## CREB regulated transcription coactivator 3 (Crtc3) in Rattus norvegicus [F1LVL6]

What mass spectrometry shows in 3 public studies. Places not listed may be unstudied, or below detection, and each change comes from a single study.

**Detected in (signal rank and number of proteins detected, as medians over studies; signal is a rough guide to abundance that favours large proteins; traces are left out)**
- INS-1E cells [rank 5700 of 10000 (1 study)]
- neurointermediate lobe of pituitary [rank 5300 of 7800 (1 study)]

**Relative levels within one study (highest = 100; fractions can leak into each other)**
- fractions of INS-1E cells: cytoplasm 100, whole 44, nucleus 19, membranes 10

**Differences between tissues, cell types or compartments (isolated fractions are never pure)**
- Rattus norvegicus INS-1E cells; cytoplasm vs total lysate: 1.8-fold higher (n=3)
- Rattus norvegicus INS-1E cells; membrane fraction vs total lysate: 4.8-fold lower (n=3)

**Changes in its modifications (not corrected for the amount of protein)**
- S328 phosphorylation (A0A0G2K1A6): differentiated rat L6 myotubes; thapsigargin vs untreated: 1.8-fold lower (n=4)
- S4 phosphorylation (A0A0G2K1A6): differentiated rat L6 myotubes; hyperosmotic stress vs untreated: 3-fold higher (n=3)
- S62 phosphorylation (A0A0G2K1A6): differentiated rat L6 myotubes; hyperosmotic stress vs untreated: 1.7-fold lower (n=3)